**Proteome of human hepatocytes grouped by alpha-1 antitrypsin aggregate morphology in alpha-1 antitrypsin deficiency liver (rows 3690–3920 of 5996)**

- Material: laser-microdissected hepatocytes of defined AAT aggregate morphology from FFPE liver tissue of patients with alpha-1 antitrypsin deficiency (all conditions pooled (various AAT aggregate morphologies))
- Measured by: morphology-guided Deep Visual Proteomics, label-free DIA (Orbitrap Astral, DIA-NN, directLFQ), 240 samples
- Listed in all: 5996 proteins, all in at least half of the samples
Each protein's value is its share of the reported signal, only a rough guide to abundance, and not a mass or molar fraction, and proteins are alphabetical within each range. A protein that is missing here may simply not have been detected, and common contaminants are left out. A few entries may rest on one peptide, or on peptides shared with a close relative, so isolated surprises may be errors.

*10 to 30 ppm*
- ACAP2 – Arf-GAP with coiled-coil, ANK repeat and PH domain-containing protein 2 [Q15057]
- ALG9 – Alpha-1,2-mannosyltransferase ALG9 [Q9H6U8]
- ATG5 – Autophagy protein 5 [Q9H1Y0]
- CHD1L – Chromodomain-helicase-DNA-binding protein 1-like [Q86WJ1]
- CHMP1A – Charged multivesicular body protein 1a [Q9HD42]
- CHMP4A – Charged multivesicular body protein 4a [Q9BY43]
- CYGB – Cytoglobin [Q8WWM9]
- DDX19A – ATP-dependent RNA helicase DDX19A [Q9NUU7]
- DERL2 – Derlin-2 [Q9GZP9]
- DOCK8 – Dedicator of cytokinesis protein 8 [Q8NF50]
- FAM210B – Protein FAM210B, mitochondrial [Q96KR6]
- FXR2 – RNA-binding protein FXR2 [P51116]
- GDPGP1 – GDP-D-glucose phosphorylase 1 [Q6ZNW5]
- GID8 – Glucose-induced degradation protein 8 homolog [Q9NWU2]
- GLA – Alpha-galactosidase A [P06280]
- GLTP – Glycolipid transfer protein [Q9NZD2]
- JPT2 – Jupiter microtubule associated homolog 2 [Q9H910]
- KPNA1 – Importin subunit alpha-5 [P52294]
- LAMA4 – Laminin subunit alpha-4 [Q16363]
- LYRM7 – Complex III assembly factor LYRM7 [Q5U5X0]
- MDP1 – Magnesium-dependent phosphatase 1 [Q86V88]
- MRM3 – rRNA methyltransferase 3, mitochondrial [Q9HC36]
- MSI2 – RNA-binding protein Musashi homolog 2 [Q96DH6]
- MYO7B – Unconventional myosin-VIIb [Q6PIF6]
- POLG – DNA polymerase subunit gamma-1 [P54098]
- PPIL4 – Peptidyl-prolyl cis-trans isomerase-like 4 [Q8WUA2]
- PSMG2 – Proteasome assembly chaperone 2 [Q969U7]
- RAB29 – Ras-related protein Rab-7L1 [O14966]
- RAB6D – Ras-related protein Rab-6D [Q53S08]
- RETREG2 – Reticulophagy regulator 2 [Q8NC44]
- RNF20 – E3 ubiquitin-protein ligase BRE1A [Q5VTR2]
- RUFY3 – Protein RUFY3 [Q7L099]
- SELENOF – Selenoprotein F [O60613]
- SLC35D1 – Nucleotide sugar transporter SLC35D1 [Q9NTN3]
- SPHK2 – Sphingosine kinase 2 [Q9NRA0]
- TFIP11 – Tuftelin-interacting protein 11 [Q9UBB9]
- THTPA – Thiamine-triphosphatase [Q9BU02]
- USP13 – Ubiquitin carboxyl-terminal hydrolase 13 [Q92995]
- YKT6 – Synaptobrevin homolog YKT6 [O15498]
- ZBTB8OS – Protein archease [Q8IWT0]

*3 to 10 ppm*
- AACS – Acetoacetyl-CoA synthetase [Q86V21]
- ADCK1 – AarF domain-containing protein kinase 1 [Q86TW2]
- AFG2A – ATPase family gene 2 protein homolog A [Q8NB90]
- AFM – Afamin [P43652]
- AHCTF1 – Protein ELYS [Q8WYP5]
- AKT1 – RAC-alpha serine/threonine-protein kinase [P31749]
- ALG12 – Dol-P-Man:Man(7)GlcNAc(2)-PP-Dol alpha-1,6-mannosyltransferase [Q9BV10]
- ANKEF1 – Ankyrin repeat and EF-hand domain-containing protein 1 [Q9NU02]
- AP1G2 – AP-1 complex subunit gamma-like 2 [O75843]
- ARRB1 – Beta-arrestin-1 [P49407]
- ATG2B – Autophagy-related protein 2 homolog B [Q96BY7]
- AVL9 – Late secretory pathway protein AVL9 homolog [Q8NBF6]
- BCAP29 – B-cell receptor-associated protein 29 [Q9UHQ4]
- BLOC1S1 – Biogenesis of lysosome-related organelles complex 1 subunit 1 [P78537]
- BOLA1 – BolA-like protein 1 [Q9Y3E2]
- CAMKK2 – Calcium/calmodulin-dependent protein kinase kinase 2 [Q96RR4]
- CAV1 – Caveolin-1 [Q03135]
- CDC73 – Parafibromin [Q6P1J9]
- CDK2 – Cyclin-dependent kinase 2 [P24941]
- CDS2 – Phosphatidate cytidylyltransferase 2 [O95674]
- CES3 – Carboxylesterase 3 [Q6UWW8]
- CFAP20 – Cilia- and flagella-associated protein 20 [Q9Y6A4]
- CHCHD6 – MICOS complex subunit MIC25 [Q9BRQ6]
- CHKB – Choline/ethanolamine kinase [Q9Y259]
- CHST13 – Carbohydrate sulfotransferase 13 [Q8NET6]
- CIRBP – Cold-inducible RNA-binding protein [Q14011]
- CNOT3 – CCR4-NOT transcription complex subunit 3 [O75175]
- CNPY3 – Protein canopy homolog 3 [Q9BT09]
- COL15A1 – Collagen alpha-1(XV) chain [P39059]
- COL2A1 – Collagen alpha-1(II) chain [P02458]
- COL6A6 – Collagen alpha-6(VI) chain [A6NMZ7]
- COMMD10 – COMM domain-containing protein 10 [Q9Y6G5]
- COMMD4 – COMM domain-containing protein 4 [Q9H0A8]
- COMMD7 – COMM domain-containing protein 7 [Q86VX2]
- CPN2 – Carboxypeptidase N subunit 2 [P22792]
- CPSF2 – Cleavage and polyadenylation specificity factor subunit 2 [Q9P2I0]
- CRYZL1 – Quinone oxidoreductase-like protein 1 [O95825]
- CSNK2B – Casein kinase II subunit beta [P67870]
- CUL4B – Cullin-4B [Q13620]
- CUTC – Copper homeostasis protein cutC homolog [Q9NTM9]
- CWF19L1 – CWF19-like protein 1 [Q69YN2]
- CYP2C19 – Cytochrome P450 2C19 [P33261]
- DENND1A – DENN domain-containing protein 1A [Q8TEH3]
- DHRSX – Polyprenol dehydrogenase [Q8N5I4]
- DICER1 – Endoribonuclease Dicer [Q9UPY3]
- DNAJB9 – DnaJ homolog subfamily B member 9 [Q9UBS3]
- DOCK2 – Dedicator of cytokinesis protein 2 [Q92608]
- DPAGT1 – UDP-N-acetylglucosamine--dolichyl-phosphate N-acetylglucosaminephosphotransferase [Q9H3H5]
- DUS3L – tRNA-dihydrouridine(47) synthase [NAD(P)(+)]-like [Q96G46]
- EBNA1BP2 – Probable rRNA-processing protein EBP2 [Q99848]
- ENAH – Protein enabled homolog [Q8N8S7]
- ERCC5 – DNA excision repair protein ERCC-5 [P28715]
- EVPL – Envoplakin [Q92817]
- FAM120B – Constitutive coactivator of peroxisome proliferator-activated receptor gamma [Q96EK7]
- FAM136A – Protein FAM136A [Q96C01]
- FAM98A – Protein FAM98A [Q8NCA5]
- FAM98B – Protein FAM98B [Q52LJ0]
- FBXO4 – F-box only protein 4 [Q9UKT5]
- FGL2 – Fibroleukin [Q14314]
- FHIP1B – FHF complex subunit HOOK-interacting protein 1B [Q8N612]
- FKBP7 – Peptidyl-prolyl cis-trans isomerase FKBP7 [Q9Y680]
- FUNDC2 – FUN14 domain-containing protein 2 [Q9BWH2]
- GCC2 – GRIP and coiled-coil domain-containing protein 2 [Q8IWJ2]
- GDAP1 – Ganglioside-induced differentiation-associated protein 1 [Q8TB36]
- GGA1 – ADP-ribosylation factor-binding protein GGA1 [Q9UJY5]
- GNAI3 – Guanine nucleotide-binding protein G(i) subunit alpha-3 [P08754]
- GNL3 – Guanine nucleotide-binding protein-like 3 [Q9BVP2]
- GOLPH3L – Golgi phosphoprotein 3-like [Q9H4A5]
- GOLT1A – Vesicle transport protein GOT1A [Q6ZVE7]
- GPAT3 – Glycerol-3-phosphate acyltransferase 3 [Q53EU6]
- GPAT4 – Glycerol-3-phosphate acyltransferase 4 [Q86UL3]
- GSDME – Gasdermin-E [O60443]
- GTF2B – Transcription initiation factor IIB [Q00403]
- GTF2F2 – General transcription factor IIF subunit 2 [P13984]
- GUCY1B1 – Guanylate cyclase soluble subunit beta-1 [Q02153]
- HCCS – Holocytochrome c-type synthase [P53701]
- HDGFL2 – Hepatoma-derived growth factor-related protein 2 [Q7Z4V5]
- HINT3 – Adenosine 5'-monophosphoramidase HINT3 [Q9NQE9]
- HMGN5 – High mobility group nucleosome-binding domain-containing protein 5 [P82970]
- HTATSF1 – 17S U2 SnRNP complex component HTATSF1 [O43719]
- IER5 – Immediate early response gene 5 protein [Q5VY09]
- IGFALS – Insulin-like growth factor-binding protein complex acid labile subunit [P35858]
- INHBE – Inhibin beta E chain [P58166]
- IRF9 – Interferon regulatory factor 9 [Q00978]
- KIAA0319L – Dyslexia-associated protein KIAA0319-like protein [Q8IZA0]
- KIFC3 – Kinesin-like protein KIFC3 [Q9BVG8]
- KPNA6 – Importin subunit alpha-7 [O60684]
- LIG3 – DNA ligase 3 [P49916]
- LMF1 – Lipase maturation factor 1 [Q96S06]
- MAGED2 – Melanoma-associated antigen D2 [Q9UNF1]
- MAN1B1 – Endoplasmic reticulum mannosyl-oligosaccharide 1,2-alpha-mannosidase [Q9UKM7]
- MCM5 – DNA replication licensing factor MCM5 [P33992]
- MCU – Calcium uniporter protein, mitochondrial [Q8NE86]
- METAP1 – Methionine aminopeptidase 1 [P53582]
- MICOS13 – MICOS complex subunit MIC13 [Q5XKP0]
- MRM1 – rRNA methyltransferase 1, mitochondrial [Q6IN84]
- MROH1 – Maestro heat-like repeat-containing protein family member 1 [Q8NDA8]
- MRPS30 – Large ribosomal subunit protein mL65 [Q9NP92]
- MTFMT – Methionyl-tRNA formyltransferase, mitochondrial [Q96DP5]
- NAA35 – N-alpha-acetyltransferase 35, NatC auxiliary subunit [Q5VZE5]
- NACC1 – Nucleus accumbens-associated protein 1 [Q96RE7]
- NCOA5 – Nuclear receptor coactivator 5 [Q9HCD5]
- NDUFAF1 – Complex I intermediate-associated protein 30, mitochondrial [Q9Y375]
- NRP1 – Neuropilin-1 [O14786]
- NT5C3A – Cytosolic 5'-nucleotidase 3A [Q9H0P0]
- NUB1 – NEDD8 ultimate buster 1 [Q9Y5A7]
- NUDCD3 – NudC domain-containing protein 3 [Q8IVD9]
- NUDT12 – NAD-capped RNA hydrolase NUDT12 [Q9BQG2]
- NUDT14 – Uridine diphosphate glucose pyrophosphatase NUDT14 [O95848]
- NXF1 – Nuclear RNA export factor 1 [Q9UBU9]
- OMA1 – Metalloendopeptidase OMA1, mitochondrial [Q96E52]
- ONECUT1 – Hepatocyte nuclear factor 6 [Q9UBC0]
- P0DOX2 – Immunoglobulin alpha-2 heavy chain
- P4HA2 – Prolyl 4-hydroxylase subunit alpha-2 [O15460]
- PAWR – PRKC apoptosis WT1 regulator protein [Q96IZ0]
- PCNP – PEST proteolytic signal-containing nuclear protein [Q8WW12]
- PFDN1 – Prefoldin subunit 1 [O60925]
- PFDN4 – Prefoldin subunit 4 [Q9NQP4]
- PFN2 – Profilin-2 [P35080]
- PGPEP1 – Pyroglutamyl-peptidase 1 [Q9NXJ5]
- PIK3C2A – Phosphatidylinositol 4-phosphate 3-kinase C2 domain-containing subunit alpha [O00443]
- PLP2 – Proteolipid protein 2 [Q04941]
- POLR2G – DNA-directed RNA polymerase II subunit RPB7 [P62487]
- PPIG – Peptidyl-prolyl cis-trans isomerase G [Q13427]
- PPIH – Peptidyl-prolyl cis-trans isomerase H [O43447]
- PPP2R1B – Serine/threonine-protein phosphatase 2A 65 kDa regulatory subunit A beta isoform [P30154]
- PPP4R3A – Serine/threonine-protein phosphatase 4 regulatory subunit 3A [Q6IN85]
- PRAF2 – PRA1 family protein 2 [O60831]
- PRKACB – cAMP-dependent protein kinase catalytic subunit beta [P22694]
- PRORP – Mitochondrial ribonuclease P catalytic subunit [O15091]
- PUM1 – Pumilio homolog 1 [Q14671]
- RAB22A – Ras-related protein Rab-22A [Q9UL26]
- RAD21 – Double-strand-break repair protein rad21 homolog [O60216]
- RBM42 – RNA-binding protein 42 [Q9BTD8]
- RPL7L1 – Ribosomal protein uL30-like [Q6DKI1]
- RRAGC – Ras-related GTP-binding protein C [Q9HB90]
- RRP8 – Ribosomal RNA-processing protein 8 [O43159]
- SBNO1 – Protein strawberry notch homolog 1 [A3KN83]
- SDHC – Succinate dehydrogenase cytochrome b560 subunit, mitochondrial [Q99643]
- SDHD – Succinate dehydrogenase [ubiquinone] cytochrome b small subunit, mitochondrial [O14521]
- SEH1L – Nucleoporin SEH1 [Q96EE3]
- SEPTIN3 – Neuronal-specific septin-3 [Q9UH03]
- SF3A2 – Splicing factor 3A subunit 2 [Q15428]
- SF3B4 – Splicing factor 3B subunit 4 [Q15427]
- SGPP1 – Sphingosine-1-phosphate phosphatase 1 [Q9BX95]
- SHROOM1 – Protein Shroom1 [Q2M3G4]
- SLC12A2 – Solute carrier family 12 member 2 [P55011]
- SLC1A4 – Neutral amino acid transporter A [P43007]
- SLC6A12 – Sodium- and chloride-dependent betaine transporter [P48065]
- SMCHD1 – Structural maintenance of chromosomes flexible hinge domain-containing protein 1 [A6NHR9]
- SNRPB2 – U2 small nuclear ribonucleoprotein B'' [P08579]
- SPATS2L – SPATS2-like protein [Q9NUQ6]
- SPEN – Msx2-interacting protein [Q96T58]
- SPSB1 – SPRY domain-containing SOCS box protein 1 [Q96BD6]
- SRCAP – Helicase SRCAP [Q6ZRS2]
- SRRM1 – Serine/arginine repetitive matrix protein 1 [Q8IYB3]
- STK10 – Serine/threonine-protein kinase 10 [O94804]
- STK11IP – Serine/threonine-protein kinase 11-interacting protein [Q8N1F8]
- STK16 – Serine/threonine-protein kinase 16 [O75716]
- SURF6 – Surfeit locus protein 6 [O75683]
- SYMPK – Symplekin [Q92797]
- SYTL4 – Synaptotagmin-like protein 4 [Q96C24]
- THG1L – Probable tRNA(His) guanylyltransferase [Q9NWX6]
- TIMM29 – Mitochondrial import inner membrane translocase subunit Tim29 [Q9BSF4]
- TMEM160 – Transmembrane protein 160 [Q9NX00]
- TMEM161A – Transmembrane protein 161A [Q9NX61]
- TMEM245 – Transmembrane protein 245 [Q9H330]
- TMEM97 – Sigma intracellular receptor 2 [Q5BJF2]
- TOR4A – Torsin-4A [Q9NXH8]
- TRAPPC2L – Trafficking protein particle complex subunit 2-like protein [Q9UL33]
- TRAPPC8 – Trafficking protein particle complex subunit 8 [Q9Y2L5]
- TRAPPC9 – Trafficking protein particle complex subunit 9 [Q96Q05]
- TRIM22 – E3 ubiquitin-protein ligase TRIM22 [Q8IYM9]
- TRIQK – Triple QxxK/R motif-containing protein [Q629K1]
- TRMT1 – tRNA (guanine(26)-N(2))-dimethyltransferase [Q9NXH9]
- TSPAN8 – Tetraspanin-8 [P19075]
- TSPAN9 – Tetraspanin-9 [O75954]
- TUBGCP3 – Gamma-tubulin complex component 3 [Q96CW5]
- TUT7 – Terminal uridylyltransferase 7 [Q5VYS8]
- TYSND1 – Peroxisomal leader peptide-processing protease [Q2T9J0]
- UBR1 – E3 ubiquitin-protein ligase UBR1 [Q8IWV7]
- UGT3A1 – UDP-glucuronosyltransferase 3A1 [Q6NUS8]
- USP19 – Ubiquitin carboxyl-terminal hydrolase 19 [O94966]
- USP40 – Ubiquitin carboxyl-terminal hydrolase 40 [Q9NVE5]
- UTP14A – U3 small nucleolar RNA-associated protein 14 homolog A [Q9BVJ6]
- VAMP5 – Vesicle-associated membrane protein 5 [O95183]
- VIPAS39 – Spermatogenesis-defective protein 39 homolog [Q9H9C1]
- WDFY1 – WD repeat and FYVE domain-containing protein 1 [Q8IWB7]
- WDR26 – WD repeat-containing protein 26 [Q9H7D7]
- WDR37 – WD repeat-containing protein 37 [Q9Y2I8]
- ZRANB2 – Zinc finger Ran-binding domain-containing protein 2 [O95218]